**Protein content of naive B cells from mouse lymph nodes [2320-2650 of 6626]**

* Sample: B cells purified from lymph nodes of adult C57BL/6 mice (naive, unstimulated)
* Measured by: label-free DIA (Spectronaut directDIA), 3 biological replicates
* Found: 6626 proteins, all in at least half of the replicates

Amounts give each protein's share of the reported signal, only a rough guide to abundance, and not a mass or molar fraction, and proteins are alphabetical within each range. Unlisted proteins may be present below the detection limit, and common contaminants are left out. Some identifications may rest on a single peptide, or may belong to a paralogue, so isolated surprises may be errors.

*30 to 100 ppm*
B-cell lymphoma/leukemia 10 (Bcl10); Inositol 1,4,5-trisphosphate receptor-interacting protein (Itprip); Histone-lysine N-methyltransferase SETD1A (Setd1a); Sphingomyelin phosphodiesterase 4 (Smpd4).

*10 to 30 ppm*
Acetoacetyl-CoA synthetase (Aacs); ATP-binding cassette sub-family B member 10, mitochondrial (Abcb10); ATP-binding cassette sub-family F member 3 (Abcf3); Lysophosphatidylserine lipase ABHD12 (Abhd12); Golgi resident protein GCP60 (Acbd3); Lysophosphatidic acid phosphatase type 6 (Acp6); Adenosine deaminase (Ada); Adhesion G protein-coupled receptor E5 (Adgre5); ATPase family gene 2 protein homolog A (Afg2a); Microtubule organization protein AKNA (Akna); N-acetylglucosamine-6-phosphate deacetylase (Amdhd2); Ankyrin repeat and LEM domain-containing protein 2 (Ankle2); AP-3 complex subunit mu-1 (Ap3m1); Serine/threonine-protein kinase A-Raf (Araf); cAMP-regulated phosphoprotein 19 (Arpp19); Arsenite methyltransferase (As3mt); Isoaspartyl peptidase/L-asparaginase (Asrgl1); Ubiquitin-like-conjugating enzyme ATG3 (Atg3).
Copper transport protein ATOX1 (Atox1); Plasma membrane calcium-transporting ATPase 1 (Atp2b1); ATP synthase F(1) complex subunit delta, mitochondrial (Atp5f1d); V-type proton ATPase 116 kDa subunit a 1 (Atp6v0a1); BRISC and BRCA1-A complex member 1 (Babam1); BAG family molecular chaperone regulator 1 (Bag1); BAG family molecular chaperone regulator 5 (Bag5); BRCA2 and CDKN1A-interacting protein (Bccip); BCL11 transcription factor A (Bcl11a); Bcl-2-like protein 13 (Bcl2l13); B-cell CLL/lymphoma 7 protein family member B (Bcl7b); Beclin-1 (Becn1); Serine hydrolase BPHL (Bphl); Lys-63-specific deubiquitinase BRCC36 (Brcc3); B- and T-lymphocyte attenuator (Btla); 18S rRNA (guanine-N(7))-methyltransferase (Bud23); Coiled-coil domain-containing protein 93 (Ccdc93); Cerebral cavernous malformations protein 2 homolog (Ccm2).
CD48 antigen (Cd48); Cell division cycle protein 23 homolog (Cdc23); Cyclin-dependent kinase 9 (Cdk9); Centromere protein C (Cenpc); Centrosomal protein of 120 kDa (Cep120); Centrosome-associated protein CEP250 (Cep250); Centrin-2 (Cetn2); Chromosome alignment-maintaining phosphoprotein 1 (Champ1); Methylosome subunit pICln (Clns1a); Polyribonucleotide 5'-hydroxyl-kinase Clp1 (Clp1); CCR4-NOT transcription complex subunit 10 (Cnot10); CCR4-NOT transcription complex subunit 2 (Cnot2); CCR4-NOT transcription complex subunit 9 (Cnot9); Conserved oligomeric Golgi complex subunit 1 (Cog1); Cytochrome c oxidase subunit 5B, mitochondrial (Cox5b); Carboxypeptidase M (Cpm); Cyclic AMP-responsive element-binding protein 1 (Creb1); Histone lysine acetyltransferase CREBBP (Crebbp).
Peroxisomal carnitine O-octanoyltransferase (Crot); Casein kinase II subunit alpha' (Csnk2a2); CTP synthase 1 (Ctps1); Cullin-2 (Cul2); Protein CUSTOS (Custos); Pre-mRNA-splicing factor CWC22 homolog (Cwc22); Spliceosome-associated protein CWC27 homolog (Cwc27); Cytochrome b5 type B (Cyb5b); CXXC motif containing zinc binding protein (Czib); Leydig cell tumor 10 kDa protein homolog (D8Ertd738e); Lariat debranching enzyme (Dbr1); Dynactin subunit 4 (Dctn4); Probable ATP-dependent RNA helicase DDX10 (Ddx10); Probable ATP-dependent RNA helicase DDX52 (Ddx52); Probable ATP-dependent RNA helicase DDX56 (Ddx56); Density-regulated protein (Denr); Decreased expression in renal and prostate cancer protein (Derpc); Diacylglycerol kinase zeta (Dgkz).
7-dehydrocholesterol reductase (Dhcr7); Q6DEAH (Asp-Glu-Ala-His) box polypeptide 37 (Dhx37); Dimethyladenosine transferase (Dimt1); DmX-like protein 1 (Dmxl1); DnaJ homolog subfamily C member 11 (Dnajc11); Dipeptidyl peptidase 4 (Dpp4); Protein Dr1 (Dr1); E3 ubiquitin-protein ligase DTX3L (Dtx3l); Transcription factor COE1 (Ebf1); Delta(3,5)-Delta(2,4)-dienoyl-CoA isomerase, mitochondrial (Ech1); EH domain-containing protein 2 (Ehd2); Translation initiation factor eIF2B subunit delta (Eif2b4); Translation initiation factor eIF2B subunit epsilon (Eif2b5); Eukaryotic translation initiation factor 2D (Eif2d); Eukaryotic translation initiation factor 4E transporter (Eif4enif1); Elongin-A (Eloa); Transcription elongation factor 1 homolog (Elof1); Very long chain fatty acid elongase 1 (Elovl1).
Cytosolic endo-beta-N-acetylglucosaminidase (Engase); Alpha-endosulfine (Ensa); Epithelial-stromal interaction protein 1 (Epsti1); Endoplasmic reticulum metallopeptidase 1 (Ermp1); Protein C-ets-1 (Ets1); FAS-associated factor 1 (Faf1); Protein FAM32A (Fam32a); F-box only protein 22 (Fbxo22); Farnesyl pyrophosphate synthase (Fdps); Filamin A-interacting protein 1-like (Filip1l); FAD synthase (Flad1); Ketosamine-3-kinase (Fn3krp); Alpha-ketoglutarate-dependent dioxygenase FTO (Fto); 1,4-alpha-glucan-branching enzyme (Gbe1); Guanylate-binding protein 2 (Gbp2); Elongation factor G, mitochondrial (Gfm1); Ganglioside GM2 activator (Gm2a); Glucocorticoid modulatory element-binding protein 2 (Gmeb2).
N-acetylglucosamine-6-sulfatase (Gns); Eukaryotic peptide chain release factor GTP-binding subunit ERF3B (Gspt2); General transcription factor 3C polypeptide 4 (Gtf3c4); Glycogenin-1 (Gyg1); Very-long-chain (3R)-3-hydroxyacyl-CoA dehydratase 3 (Hacd3); Histidine--tRNA ligase, mitochondrial (Hars2); Host cell factor 2 (Hcfc2); Tyrosine-protein kinase HCK (Hck); DNA helicase B (Helb); Beta-hexosaminidase subunit alpha (Hexa); Hepatocyte growth factor-regulated tyrosine kinase substrate (Hgs); 3-hydroxyisobutyrate dehydrogenase, mitochondrial (Hibadh); Porphobilinogen deaminase (Hmbs); (3R)-3-hydroxyacyl-CoA dehydrogenase (Hsd17b8); Hydroxysteroid dehydrogenase-like protein 2 (Hsdl2); Intercellular adhesion molecule 2 (Icam2); Isopentenyl-diphosphate Delta-isomerase 1 (Idi1); A0A0A6Immunoglobulin heavy variable V1-18 (Ighv1-18).
Immunoglobulin kappa chain variable 6-17 (Igkv6-17); 2-hydroxyacyl-CoA lyase 2 (Ilvbl); Phosphatidylinositide phosphatase SAC2 (Inpp5f); Integrator complex subunit 5 (Ints5); Importin-4 (Ipo4); Interferon regulatory factor 4 (Irf4); E3 ubiquitin-protein ligase Itchy (Itch); Integrin alpha-4 (Itga4); Jupiter microtubule associated homolog 1 (Jpt1); Lysine-specific demethylase 5A (Kdm5a); Alpha-ketoglutarate dehydrogenase component 4 (Kgd4); Protein KHNYN (Khnyn); Importin subunit alpha-4 (Kpna3); Keratin, type I cytoskeletal 19 (Krt19); Lysosome-associated membrane glycoprotein 2 (Lamp2); Inner nuclear membrane protein Man1 (Lemd3); Leukocyte receptor cluster member 8 homolog (Leng8); DNA ligase 3 (Lig3).
LIM and senescent cell antigen-like-containing domain protein 1 (Lims1); Mitotic spindle assembly checkpoint protein MAD1 (Mad1l1); Dual specificity mitogen-activated protein kinase kinase 4 (Map2k4); Protein max (Max); Membrane-bound acylglycerophosphatidylinositol O-acyltransferase MBOAT7 (Mboat7); Methylcrotonoyl-CoA carboxylase subunit alpha, mitochondrial (Mccc1); Mediator of RNA polymerase II transcription subunit 12 (Med12); Myocyte-specific enhancer factor 2A (Mef2a); Myocyte-specific enhancer factor 2C (Mef2c); RNA N(6)-adenosine-methyltransferase METTL16 (Mettl16); Methyltransferase-like 26 (Mettl26); N(6)-adenosine-methyltransferase catalytic subunit METTL3 (Mettl3); Transport and Golgi organization protein 1 homolog (Mia3); GATOR2 complex protein MIOS (Mios); MOB kinase activator 3A (Mob3a); Mannose-P-dolichol utilization defect 1 protein (Mpdu1); N-alpha-acetyltransferase 16, NatA auxiliary subunit (Naa16); Neurobeachin-like protein 2 (Nbeal2).
Nuclear receptor corepressor 2 (Ncor2); NADH dehydrogenase [ubiquinone] 1 alpha subcomplex subunit 11 (Ndufa11); NADH dehydrogenase [ubiquinone] 1 beta subcomplex subunit 11, mitochondrial (Ndufb11); NADH dehydrogenase [ubiquinone] 1 beta subcomplex subunit 7 (Ndufb7); NADH dehydrogenase [ubiquinone] 1 subunit C2 (Ndufc2); NADH dehydrogenase [ubiquinone] iron-sulfur protein 6, mitochondrial (Ndufs6); Adaptin ear-binding coat-associated protein 2 (Necap2); Ubiquitin-like protein NEDD8 (Nedd8); Enhancer of filamentation 1 (Nedd9); Ribosome quality control complex subunit NEMF (Nemf); NF-kappa-B inhibitor beta (Nfkbib); Nuclear factor related to kappa-B-binding protein (Nfrkb); Cysteine desulfurase (Nfs1); Protein NipSnap homolog 1 (Nipsnap1); Nucleoside diphosphate kinase 3 (Nme3); NmrA-like family domain-containing protein 1 (Nmral1); BOS complex subunit NOMO1 (Nomo1); Nucleolar protein 14 (Nop14).
Nuclear receptor subfamily 2 group C member 2 (Nr2c2); Nurim (Nrm); Histone-lysine N-methyltransferase NSD3 (Nsd3); Cytosolic purine 5'-nucleotidase (Nt5c2); NudC domain-containing protein 1 (Nudcd1); Nucleoporin Nup37 (Nup37); Nuclear pore glycoprotein p62 (Nup62); Nuclear pore complex protein Nup88 (Nup88); ADP-ribose glycohydrolase OARD1 (Oard1); Outer dense fiber protein 2 (Odf2); Opioid growth factor receptor (Ogfr); Oxysterol-binding protein-related protein 5 (Osbpl5); Oxysterol-binding protein-related protein 8 (Osbpl8); 4'-phosphopantetheine phosphatase (Pank4); Paired box protein Pax-2 (Pax2); PCI domain-containing protein 2 (Pcid2); cGMP-dependent 3',5'-cyclic phosphodiesterase (Pde2a); [Pyruvate dehydrogenase (acetyl-transferring)] kinase isozyme 1, mitochondrial (Pdk1).
[Pyruvate dehydrogenase (acetyl-transferring)] kinase isozyme 3, mitochondrial (Pdk3); Platelet endothelial cell adhesion molecule (Pecam1); Prefoldin subunit 1 (Pfdn1); Prefoldin subunit 6 (Pfdn6); PHD finger protein 1 (Phf1); Lysine-specific demethylase PHF2 (Phf2); Phosphatidylinositol 4,5-bisphosphate 3-kinase catalytic subunit gamma isoform (Pik3cg); 1-phosphatidylinositol 3-phosphate 5-kinase (Pikfyve); Phosphatidylinositol 5-phosphate 4-kinase type-2 alpha (Pip4k2a); Pleckstrin homology domain-containing family F member 2 (Plekhf2); DNA polymerase beta (Polb); DNA polymerase delta subunit 3 (Pold3); DNA-directed RNA polymerase I subunit RPA1 (Polr1a); Q8Processing of 1, ribonuclease P/MRP family, (S. cerevisiae) (Pop1); POU domain, class 2, transcription factor 1 (Pou2f1); Peptidyl-prolyl cis-trans isomerase F, mitochondrial (Ppif); Inositol hexakisphosphate and diphosphoinositol-pentakisphosphate kinase 2 (Ppip5k2); Protein phosphatase 1B (Ppm1b).
Protoporphyrinogen oxidase (Ppox); Serine/threonine-protein phosphatase 1 regulatory subunit 10 (Ppp1r10); Serine/threonine-protein phosphatase 4 regulatory subunit 2 (Ppp4r2); Guanine nucleotide-exchange factor SEC12 (Preb); PRKR-interacting protein 1 (Prkrip1); Pre-mRNA-splicing factor 38A (Prpf38a); Proline-rich protein 14 (Prr14); Peroxiredoxin-like 2A (Prxl2a); Prosaposin (Psap); Phosphoserine aminotransferase (Psat1); PH and SEC7 domain-containing protein 4 (Psd4); Proteasome assembly chaperone 1 (Psmg1); Receptor-type tyrosine-protein phosphatase eta (Ptprj); Peptidyl-tRNA hydrolase 2, mitochondrial (Ptrh2); Pumilio homolog 1 (Pum1); Periodic tryptophan protein 2 homolog (Pwp2); Paxillin (Pxn); Glycogen phosphorylase, liver form (Pygl).
Ras-related protein Rab-35 (Rab35); Rab5 GDP/GTP exchange factor (Rabgef1); Q5Rap guanine nucleotide exchange factor (GEF) 6 (Rapgef6); Probable arginine--tRNA ligase, mitochondrial (Rars2); Probable RNA-binding protein 19 (Rbm19); RNA-binding protein 4 (Rbm4); RNA-binding protein 42 (Rbm42); RNA 3'-terminal phosphate cyclase-like protein (Rcl1); Reticulocalbin-2 (Rcn2); Retinol dehydrogenase 11 (Rdh11); ATP-dependent DNA helicase Q1 (Recql); Receptor-interacting serine/threonine-protein kinase 3 (Ripk3); E3 ubiquitin-protein ligase RNF31 (Rnf31); mRNA-capping enzyme (Rngtt); Ribosomal protein S6 kinase alpha-4 (Rps6ka4); Ras-related GTP-binding protein B (Rragb); Ribonucleoside-diphosphate reductase large subunit (Rrm1); NAD(P)H oxidoreductase RTN4IP1, mitochondrial (Rtn4ip1).
Protein RUFY3 (Rufy3); Protein SAAL1 (Saal1); Sterile alpha motif domain-containing protein 9-like (Samd9l); Histone deacetylase complex subunit SAP130 (Sap130); Serine--tRNA ligase, mitochondrial (Sars2); DNA-binding protein SATB1 (Satb1); Protein scribble homolog (Scrib); Stromal cell-derived factor 2-like protein 1 (Sdf2l1); Succinate dehydrogenase cytochrome b560 subunit, mitochondrial (Sdhc); Semaphorin-4B (Sema4b); SH3 domain-binding protein 1 (Sh3bp1); Sharpin (Sharpin); Sialic acid-binding Ig-like lectin 10 (Siglec10); Superkiller complex protein 3 (Skic3); Sodium/nucleoside cotransporter 2 (Slc28a2); Mothers against decapentaplegic homolog 2 (Smad2); SWI/SNF-related matrix-associated actin-dependent regulator of chromatin subfamily D member 1 (Smarcd1); Sorting nexin-30 (Snx30).
Sorting nexin-4 (Snx4); Spindlin-1 (Spin1); Signal recognition particle 9 kDa protein (Srp9); Signal transducer and activator of transcription 4 (Stat4); Stromal interaction molecule 1 (Stim1); Polycomb protein Suz12 (Suz12); Synergin gamma (Synrg); E9TATA-box binding protein associated factor 4 (Taf4); Transcription initiation factor TFIID subunit 6 (Taf6); TBC1 domain family member 17 (Tbc1d17); TBC1 domain family member 5 (Tbc1d5); F-box-like/WD repeat-containing protein TBL1XR1 (Tbl1xr1); THO complex subunit 6 homolog (Thoc6); tRNA (guanine(6)-N(2))-methyltransferase THUMP3 (Thumpd3); Nucleolysin TIAR (Tial1); Transketolase-like protein 2 (Tktl2); Transmembrane emp24 domain-containing protein 2 (Tmed2); Transmembrane emp24 domain-containing protein 5 (Tmed5).
Tumor necrosis factor alpha-induced protein 8 (Tnfaip8); EKC/KEOPS complex subunit Tprkb (Tprkb); Transformer-2 protein homolog alpha (Tra2a); Three-prime repair exonuclease 1 (Trex1); Tumor susceptibility gene 101 protein (Tsg101); Tubulin--tyrosine ligase-like protein 12 (Ttll12); Ubiquitin-conjugating enzyme E2 variant 2 (Ube2v2); Ubiquitin conjugation factor E4 B (Ube4b); Ubiquitin-like protein 5 (Ubl5); Ubiquilin-2 (Ubqln2); E3 ubiquitin-protein ligase UBR2 (Ubr2); UBX domain-containing protein 6 (Ubxn6); UBX domain-containing protein 7 (Ubxn7); Uridine-cytidine kinase 1 (Uck1); Ubiquitin-fold modifier 1 (Ufm1); Ubiquitin carboxyl-terminal hydrolase 19 (Usp19); Ubiquitin carboxyl-terminal hydrolase 25 (Usp25); U3 small nucleolar RNA-associated protein 4 homolog (Utp4).
UV radiation resistance-associated protein (Uvrag); Vacuolar protein sorting-associated protein 45 (Vps45); Vacuolar protein sorting-associated protein 4A (Vps4a); Vacuolar protein sorting-associated protein 51 homolog (Vps51); Vacuolar protein sorting-associated protein VTA1 homolog (Vta1); von Willebrand factor A domain-containing protein 5A (Vwa5a); von Willebrand factor A domain-containing protein 8 (Vwa8); WD repeat-containing protein 55 (Wdr55); WD repeat-containing protein 70 (Wdr70); WD repeat-containing protein 75 (Wdr75); Exportin-T (Xpot); DNA repair protein XRCC1 (Xrcc1); 5'-3' exoribonuclease 1 (Xrn1); YLP motif-containing protein 1 (Ylpm1); YTH domain-containing family protein 3 (Ythdf3); Z-DNA-binding protein 1 (Zbp1); Zinc finger MYM-type protein 2 (Zmym2); Zinc finger protein 592 (Znf592).
Zinc finger protein 593 (Znf593); Cytoplasmic 60S subunit biogenesis factor ZNF622 (Znf622); Zinc finger protein ZPR1 (Zpr1).